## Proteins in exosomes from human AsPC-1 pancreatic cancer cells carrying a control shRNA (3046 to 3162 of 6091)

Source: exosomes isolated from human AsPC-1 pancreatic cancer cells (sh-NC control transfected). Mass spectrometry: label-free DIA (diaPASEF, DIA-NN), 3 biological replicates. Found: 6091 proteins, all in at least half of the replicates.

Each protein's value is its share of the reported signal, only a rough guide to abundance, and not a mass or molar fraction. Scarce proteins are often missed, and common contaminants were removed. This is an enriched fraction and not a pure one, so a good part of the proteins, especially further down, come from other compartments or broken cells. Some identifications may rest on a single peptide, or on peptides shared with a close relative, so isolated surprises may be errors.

{"rank": 3046, "gene": "TUBGCP2", "protein": "Gamma-tubulin complex component 2", "share (ppm)": 35, "seen in": "3/3", "known location": "cytoplasm and cytoskeleton"}
{"rank": 3047, "gene": "NEDD8", "protein": "Ubiquitin-like protein NEDD8", "share (ppm)": 35, "seen in": "3/3", "known location": "nucleus"}
{"rank": 3048, "gene": "MKLN1", "protein": "Muskelin", "share (ppm)": 35, "seen in": "3/3", "known location": "cytoplasm and cytosol"}
{"rank": 3049, "gene": "LY75", "protein": "Lymphocyte antigen 75", "share (ppm)": 35, "seen in": "3/3", "known location": "membrane"}
{"rank": 3050, "gene": "FKBP15", "protein": "FK506-binding protein 15", "share (ppm)": 35, "seen in": "3/3", "known location": "cytoplasm and cell projection"}
{"rank": 3051, "gene": "RIGI", "protein": "Antiviral innate immune response receptor RIG-I", "share (ppm)": 35, "seen in": "3/3", "known location": "cytoplasm and cell projection"}
{"rank": 3052, "gene": "TRAPPC13", "protein": "Trafficking protein particle complex subunit 13", "share (ppm)": 35, "seen in": "3/3", "known location": ""}
{"rank": 3053, "gene": "EFL1", "protein": "Elongation factor-like GTPase 1", "share (ppm)": 35, "seen in": "3/3", "known location": ""}
{"rank": 3054, "gene": "COMMD3", "protein": "COMM domain-containing protein 3", "share (ppm)": 35, "seen in": "3/3", "known location": "cytoplasm and nucleus"}
{"rank": 3055, "gene": "NRBP1", "protein": "Nuclear receptor-binding protein", "share (ppm)": 35, "seen in": "3/3", "known location": "cytoplasm and cell cortex"}
{"rank": 3056, "gene": "VPS37A", "protein": "Vacuolar protein sorting-associated protein 37A", "share (ppm)": 35, "seen in": "3/3", "known location": "late endosome membrane and nucleus"}
{"rank": 3057, "gene": "TOM1L2", "protein": "TOM1-like protein 2", "share (ppm)": 35, "seen in": "3/3", "known location": ""}
{"rank": 3058, "gene": "GSS", "protein": "Glutathione synthetase", "share (ppm)": 35, "seen in": "3/3", "known location": ""}
{"rank": 3059, "gene": "TM9SF4", "protein": "Transmembrane 9 superfamily member 4", "share (ppm)": 35, "seen in": "3/3", "known location": "membrane and Golgi"}
{"rank": 3060, "gene": "AKR1E2", "protein": "1,5-anhydro-D-fructose reductase", "share (ppm)": 35, "seen in": "3/3", "known location": "cytoplasm"}
{"rank": 3061, "gene": "DNAJC21", "protein": "DnaJ homolog subfamily C member 21", "share (ppm)": 35, "seen in": "3/3", "known location": "cytoplasm and nucleus"}
{"rank": 3062, "gene": "CASP6", "protein": "Caspase-6", "share (ppm)": 35, "seen in": "3/3", "known location": "cytoplasm and nucleus"}
{"rank": 3063, "gene": "DHX36", "protein": "ATP-dependent DNA/RNA helicase DHX36", "share (ppm)": 35, "seen in": "3/3", "known location": "nucleus and cytoplasm"}
{"rank": 3064, "gene": "COX4I1", "protein": "Cytochrome c oxidase subunit 4 isoform 1, mitochondrial", "share (ppm)": 35, "seen in": "3/3", "known location": "mitochondrion"}
{"rank": 3065, "gene": "GNA11", "protein": "Guanine nucleotide-binding protein subunit alpha-11", "share (ppm)": 35, "seen in": "3/3", "known location": "cell membrane and cytoplasm"}
{"rank": 3066, "gene": "SAMM50", "protein": "Sorting and assembly machinery component 50 homolog", "share (ppm)": 35, "seen in": "3/3", "known location": "mitochondrion and cytoplasm"}
{"rank": 3067, "gene": "CZIB", "protein": "CXXC motif containing zinc binding protein", "share (ppm)": 35, "seen in": "3/3", "known location": ""}
{"rank": 3068, "gene": "CDC73", "protein": "Parafibromin", "share (ppm)": 35, "seen in": "3/3", "known location": "nucleus"}
{"rank": 3069, "gene": "SERINC5", "protein": "Serine incorporator 5", "share (ppm)": 35, "seen in": "3/3", "known location": "cell membrane and cytoplasm"}
{"rank": 3070, "gene": "VLDLR", "protein": "Very low-density lipoprotein receptor", "share (ppm)": 35, "seen in": "3/3", "known location": "cell membrane and membrane"}
{"rank": 3071, "gene": "OSBPL9", "protein": "Oxysterol-binding protein-related protein 9", "share (ppm)": 35, "seen in": "3/3", "known location": "late endosome membrane and Golgi"}
{"rank": 3072, "gene": "CHORDC1", "protein": "Cysteine and histidine-rich domain-containing protein 1", "share (ppm)": 35, "seen in": "3/3", "known location": ""}
{"rank": 3073, "gene": "REXO2", "protein": "Oligoribonuclease, mitochondrial", "share (ppm)": 35, "seen in": "3/3", "known location": "mitochondrion and cytoplasm"}
{"rank": 3074, "gene": "ERMP1", "protein": "Endoplasmic reticulum metallopeptidase 1", "share (ppm)": 35, "seen in": "3/3", "known location": "endoplasmic reticulum"}
{"rank": 3075, "gene": "BID", "protein": "BH3-interacting domain death agonist", "share (ppm)": 35, "seen in": "3/3", "known location": "cytoplasm and mitochondrion"}
{"rank": 3076, "gene": "SMCHD1", "protein": "Structural maintenance of chromosomes flexible hinge domain-containing protein 1", "share (ppm)": 35, "seen in": "3/3", "known location": "chromosome"}
{"rank": 3077, "gene": "TXLNA", "protein": "Alpha-taxilin", "share (ppm)": 35, "seen in": "3/3", "known location": ""}
{"rank": 3078, "gene": "DIAPH2", "protein": "Protein diaphanous homolog 2", "share (ppm)": 34, "seen in": "3/3", "known location": "cytoplasm and cytosol"}
{"rank": 3079, "gene": "TNF", "protein": "Tumor necrosis factor", "share (ppm)": 34, "seen in": "3/3", "known location": "cell membrane and membrane"}
{"rank": 3080, "gene": "GRIPAP1", "protein": "GRIP1-associated protein 1", "share (ppm)": 34, "seen in": "3/3", "known location": "early endosome membrane and recycling endosome membrane"}
{"rank": 3081, "gene": "SCYL2", "protein": "SCY1-like protein 2", "share (ppm)": 34, "seen in": "3/3", "known location": "cytoplasmic vesicle and clathrin-coated vesicle"}
{"rank": 3082, "gene": "GPRC5C", "protein": "G-protein coupled receptor family C group 5 member C", "share (ppm)": 34, "seen in": "3/3", "known location": "cell membrane and cytoplasmic vesicle membrane"}
{"rank": 3083, "gene": "WIPI2", "protein": "WD repeat domain phosphoinositide-interacting protein 2", "share (ppm)": 34, "seen in": "3/3", "known location": "preautophagosomal structure membrane"}
{"rank": 3084, "gene": "CCNYL1", "protein": "Cyclin-Y-like protein 1", "share (ppm)": 34, "seen in": "3/3", "known location": "cell membrane"}
{"rank": 3085, "gene": "CPSF3", "protein": "Cleavage and polyadenylation specificity factor subunit 3", "share (ppm)": 34, "seen in": "3/3", "known location": "nucleus"}
{"rank": 3086, "gene": "MNS1", "protein": "Meiosis-specific nuclear structural protein 1", "share (ppm)": 34, "seen in": "3/3", "known location": "nucleus and cytoplasm"}
{"rank": 3087, "gene": "F8A1", "protein": "40-kDa huntingtin-associated protein", "share (ppm)": 34, "seen in": "3/3", "known location": "cytoplasm and nucleus"}
{"rank": 3088, "gene": "OSMR", "protein": "Oncostatin-M-specific receptor subunit beta", "share (ppm)": 34, "seen in": "3/3", "known location": "membrane"}
{"rank": 3089, "gene": "RNF20", "protein": "E3 ubiquitin-protein ligase BRE1A", "share (ppm)": 34, "seen in": "3/3", "known location": "nucleus"}
{"rank": 3090, "gene": "NVL", "protein": "Nuclear valosin-containing protein-like", "share (ppm)": 34, "seen in": "3/3", "known location": "nucleus and nucleoplasm"}
{"rank": 3091, "gene": "ACOT1", "protein": "Acyl-coenzyme A thioesterase 1", "share (ppm)": 34, "seen in": "3/3", "known location": "cytoplasm and cytosol"}
{"rank": 3092, "gene": "NUP37", "protein": "Nucleoporin Nup37", "share (ppm)": 34, "seen in": "3/3", "known location": "chromosome and centromere"}
{"rank": 3093, "gene": "MYO15B", "protein": "Unconventional myosin-XVB", "share (ppm)": 34, "seen in": "3/3", "known location": "cytoplasm"}
{"rank": 3094, "gene": "CD4", "protein": "T-cell surface glycoprotein CD4", "share (ppm)": 34, "seen in": "3/3", "known location": "cell membrane"}
{"rank": 3095, "gene": "RBM4", "protein": "RNA-binding protein 4", "share (ppm)": 34, "seen in": "3/3", "known location": "nucleus and nucleolus"}
{"rank": 3096, "gene": "AKAP7", "protein": "A-kinase anchor protein 7 isoforms alpha and beta", "share (ppm)": 34, "seen in": "3/3", "known location": "lateral cell membrane and apical cell membrane"}
{"rank": 3097, "gene": "TMEM192", "protein": "Transmembrane protein 192", "share (ppm)": 34, "seen in": "3/3", "known location": "lysosome and late endosome"}
{"rank": 3098, "gene": "RBMX2", "protein": "RNA-binding motif protein, X-linked 2", "share (ppm)": 34, "seen in": "3/3", "known location": "nucleus"}
{"rank": 3099, "gene": "CAST", "protein": "Calpastatin", "share (ppm)": 34, "seen in": "3/3", "known location": ""}
{"rank": 3100, "gene": "PLD4", "protein": "5'-3' exonuclease PLD4", "share (ppm)": 34, "seen in": "3/3", "known location": "endoplasmic reticulum and Golgi"}
{"rank": 3101, "gene": "F11", "protein": "Coagulation factor XI", "share (ppm)": 34, "seen in": "3/3", "known location": "secreted"}
{"rank": 3102, "gene": "NDRG3", "protein": "Protein NDRG3", "share (ppm)": 34, "seen in": "3/3", "known location": ""}
{"rank": 3103, "gene": "CPT2", "protein": "Carnitine O-palmitoyltransferase 2, mitochondrial", "share (ppm)": 34, "seen in": "3/3", "known location": "mitochondrion"}
{"rank": 3104, "gene": "PMPCA", "protein": "Mitochondrial-processing peptidase subunit alpha", "share (ppm)": 34, "seen in": "3/3", "known location": "mitochondrion"}
{"rank": 3105, "gene": "UNC119B", "protein": "Protein unc-119 homolog B", "share (ppm)": 34, "seen in": "3/3", "known location": "cell projection and cilium"}
{"rank": 3106, "gene": "NAPSA", "protein": "Napsin-A", "share (ppm)": 34, "seen in": "3/3", "known location": "secreted"}
{"rank": 3107, "gene": "RBM12", "protein": "RNA-binding protein 12", "share (ppm)": 34, "seen in": "3/3", "known location": "nucleus"}
{"rank": 3108, "gene": "KMT2A", "protein": "Histone-lysine N-methyltransferase 2A", "share (ppm)": 34, "seen in": "3/3", "known location": "nucleus"}
{"rank": 3109, "gene": "CNOT7", "protein": "CCR4-NOT transcription complex subunit 7", "share (ppm)": 34, "seen in": "3/3", "known location": "nucleus and cytoplasm"}
{"rank": 3110, "gene": "TRPC7", "protein": "Short transient receptor potential channel 7", "share (ppm)": 34, "seen in": "3/3", "known location": "cell membrane and nucleus"}
{"rank": 3111, "gene": "TBC1D9B", "protein": "TBC1 domain family member 9B", "share (ppm)": 34, "seen in": "3/3", "known location": "membrane"}
{"rank": 3112, "gene": "SUCLA2", "protein": "Succinate--CoA ligase [ADP-forming] subunit beta, mitochondrial", "share (ppm)": 34, "seen in": "3/3", "known location": "mitochondrion"}
{"rank": 3113, "gene": "ELOVL1", "protein": "Very long chain fatty acid elongase 1", "share (ppm)": 34, "seen in": "3/3", "known location": "endoplasmic reticulum"}
{"rank": 3114, "gene": "GET4", "protein": "Golgi to ER traffic protein 4 homolog", "share (ppm)": 34, "seen in": "3/3", "known location": "cytoplasm and cytosol"}
{"rank": 3115, "gene": "ECHS1", "protein": "Enoyl-CoA hydratase, mitochondrial", "share (ppm)": 34, "seen in": "3/3", "known location": "mitochondrion"}
{"rank": 3116, "gene": "STK38L", "protein": "Serine/threonine-protein kinase 38-like", "share (ppm)": 34, "seen in": "3/3", "known location": "cytoplasm and cytoskeleton"}
{"rank": 3117, "gene": "KIF9", "protein": "Kinesin-like protein KIF9", "share (ppm)": 34, "seen in": "3/3", "known location": "cytoplasm and cytoskeleton"}
{"rank": 3118, "gene": "NCLN", "protein": "BOS complex subunit NCLN", "share (ppm)": 34, "seen in": "3/3", "known location": "endoplasmic reticulum"}
{"rank": 3119, "gene": "MTDH", "protein": "Protein LYRIC", "share (ppm)": 34, "seen in": "3/3", "known location": "endoplasmic reticulum and nucleus"}
{"rank": 3120, "gene": "CENPV", "protein": "Centromere protein V", "share (ppm)": 34, "seen in": "3/3", "known location": "chromosome and centromere"}
{"rank": 3121, "gene": "QSOX1", "protein": "Sulfhydryl oxidase 1", "share (ppm)": 34, "seen in": "3/3", "known location": "Golgi and secreted"}
{"rank": 3122, "gene": "MARVELD2", "protein": "MARVEL domain-containing protein 2", "share (ppm)": 34, "seen in": "2/3", "known location": "cell membrane and cell junction"}
{"rank": 3123, "gene": "SLC25A6", "protein": "ADP/ATP translocase 3", "share (ppm)": 34, "seen in": "3/3", "known location": "mitochondrion and membrane"}
{"rank": 3124, "gene": "BTN2A1", "protein": "Butyrophilin subfamily 2 member A1", "share (ppm)": 34, "seen in": "3/3", "known location": "membrane"}
{"rank": 3125, "gene": "TOP3B", "protein": "DNA topoisomerase 3-beta-1", "share (ppm)": 34, "seen in": "3/3", "known location": ""}
{"rank": 3126, "gene": "JUP", "protein": "Junction plakoglobin", "share (ppm)": 34, "seen in": "3/3", "known location": "cell junction and adherens junction"}
{"rank": 3127, "gene": "SDHB", "protein": "Succinate dehydrogenase [ubiquinone] iron-sulfur subunit, mitochondrial", "share (ppm)": 34, "seen in": "3/3", "known location": "mitochondrion"}
{"rank": 3128, "gene": "ZFYVE26", "protein": "Zinc finger FYVE-type containing 26", "share (ppm)": 34, "seen in": "3/3", "known location": ""}
{"rank": 3129, "gene": "CDC123", "protein": "Translation initiation factor eIF2 assembly protein", "share (ppm)": 34, "seen in": "3/3", "known location": "cytoplasm"}
{"rank": 3130, "gene": "SPRED2", "protein": "Sprouty-related, EVH1 domain-containing protein 2", "share (ppm)": 34, "seen in": "3/3", "known location": "cell membrane and cytoplasmic vesicle"}
{"rank": 3131, "gene": "PDE9A", "protein": "High affinity cGMP-specific 3',5'-cyclic phosphodiesterase 9A", "share (ppm)": 34, "seen in": "3/3", "known location": "cell projection and ruffle membrane"}
{"rank": 3132, "gene": "MAT1A", "protein": "S-adenosylmethionine synthase isoform type-1", "share (ppm)": 34, "seen in": "3/3", "known location": ""}
{"rank": 3133, "gene": "GNPTG", "protein": "N-acetylglucosamine-1-phosphotransferase subunit gamma", "share (ppm)": 34, "seen in": "3/3", "known location": "secreted and Golgi"}
{"rank": 3134, "gene": "GINS2", "protein": "DNA replication complex GINS protein PSF2", "share (ppm)": 33, "seen in": "3/3", "known location": "nucleus and chromosome"}
{"rank": 3135, "gene": "IDH3B", "protein": "Isocitrate dehydrogenase [NAD] subunit beta, mitochondrial", "share (ppm)": 33, "seen in": "3/3", "known location": "mitochondrion"}
{"rank": 3136, "gene": "UNC45A", "protein": "Protein unc-45 homolog A", "share (ppm)": 33, "seen in": "3/3", "known location": "cytoplasm and perinuclear region"}
{"rank": 3137, "gene": "CFL2", "protein": "Cofilin-2", "share (ppm)": 33, "seen in": "3/3", "known location": "nucleus and cytoplasm"}
{"rank": 3138, "gene": "AASDHPPT", "protein": "L-aminoadipate-semialdehyde dehydrogenase-phosphopantetheinyl transferase", "share (ppm)": 33, "seen in": "3/3", "known location": "cytoplasm and cytosol"}
{"rank": 3139, "gene": "NIPSNAP3A", "protein": "Protein NipSnap homolog 3A", "share (ppm)": 33, "seen in": "3/3", "known location": "cytoplasm and cytosol"}
{"rank": 3140, "gene": "PARN", "protein": "Poly(A)-specific ribonuclease PARN", "share (ppm)": 33, "seen in": "3/3", "known location": "nucleus and cytoplasm"}
{"rank": 3141, "gene": "BLOC1S1", "protein": "Biogenesis of lysosome-related organelles complex 1 subunit 1", "share (ppm)": 33, "seen in": "3/3", "known location": "mitochondrion and cytoplasm"}
{"rank": 3142, "gene": "MED31", "protein": "Mediator of RNA polymerase II transcription subunit 31", "share (ppm)": 33, "seen in": "3/3", "known location": "nucleus"}
{"rank": 3143, "gene": "ADA", "protein": "Adenosine deaminase", "share (ppm)": 33, "seen in": "3/3", "known location": "cell membrane and cell junction"}
{"rank": 3144, "gene": "AACS", "protein": "Acetoacetyl-CoA synthetase", "share (ppm)": 33, "seen in": "3/3", "known location": "cytoplasm and cytosol"}
{"rank": 3145, "gene": "CLIP1", "protein": "CAP-Gly domain-containing linker protein 1", "share (ppm)": 33, "seen in": "3/3", "known location": "cytoplasm and cytoskeleton"}
{"rank": 3146, "gene": "LONP1", "protein": "Lon protease homolog, mitochondrial", "share (ppm)": 33, "seen in": "3/3", "known location": "mitochondrion"}
{"rank": 3147, "gene": "WDR87", "protein": "WD repeat-containing protein 87", "share (ppm)": 33, "seen in": "3/3", "known location": ""}
{"rank": 3148, "gene": "PUS1", "protein": "Pseudouridylate synthase 1 homolog", "share (ppm)": 33, "seen in": "3/3", "known location": "mitochondrion and nucleus"}
{"rank": 3149, "gene": "EIF1AD", "protein": "Probable RNA-binding protein EIF1AD", "share (ppm)": 33, "seen in": "3/3", "known location": "nucleus"}
{"rank": 3150, "gene": "SEPSECS", "protein": "O-phosphoseryl-tRNA(Sec) selenium transferase", "share (ppm)": 33, "seen in": "2/3", "known location": "cytoplasm"}
{"rank": 3151, "gene": "CRK", "protein": "Adapter molecule crk", "share (ppm)": 33, "seen in": "3/3", "known location": "cytoplasm and cell membrane"}
{"rank": 3152, "gene": "EIF4E2", "protein": "Eukaryotic translation initiation factor 4E type 2", "share (ppm)": 33, "seen in": "3/3", "known location": "cytoplasm and p-body"}
{"rank": 3153, "gene": "ASPH", "protein": "Aspartyl/asparaginyl beta-hydroxylase", "share (ppm)": 33, "seen in": "3/3", "known location": "endoplasmic reticulum and sarcoplasmic reticulum membrane"}
{"rank": 3154, "gene": "WDR36", "protein": "WD repeat-containing protein 36", "share (ppm)": 33, "seen in": "3/3", "known location": "nucleus and nucleolus"}
{"rank": 3155, "gene": "IMP3", "protein": "U3 small nucleolar ribonucleoprotein protein IMP3", "share (ppm)": 33, "seen in": "3/3", "known location": "nucleus and nucleolus"}
{"rank": 3156, "gene": "UQCRH", "protein": "Cytochrome b-c1 complex subunit 6, mitochondrial", "share (ppm)": 33, "seen in": "3/3", "known location": "mitochondrion"}
{"rank": 3157, "gene": "CEMIP2", "protein": "Cell surface hyaluronidase CEMIP2", "share (ppm)": 33, "seen in": "3/3", "known location": "cell membrane"}
{"rank": 3158, "gene": "ATP13A1", "protein": "Endoplasmic reticulum transmembrane helix translocase", "share (ppm)": 33, "seen in": "3/3", "known location": "endoplasmic reticulum"}
{"rank": 3159, "gene": "GOT2", "protein": "Aspartate aminotransferase, mitochondrial", "share (ppm)": 33, "seen in": "3/3", "known location": "mitochondrion and cell membrane"}
{"rank": 3160, "gene": "YY1", "protein": "Transcriptional repressor protein YY1", "share (ppm)": 33, "seen in": "3/3", "known location": "nucleus"}
{"rank": 3161, "gene": "PIK3R1", "protein": "Phosphatidylinositol 3-kinase regulatory subunit alpha", "share (ppm)": 33, "seen in": "3/3", "known location": ""}
{"rank": 3162, "gene": "PLCB2", "protein": "1-phosphatidylinositol 4,5-bisphosphate phosphodiesterase beta-2", "share (ppm)": 33, "seen in": "3/3", "known location": ""}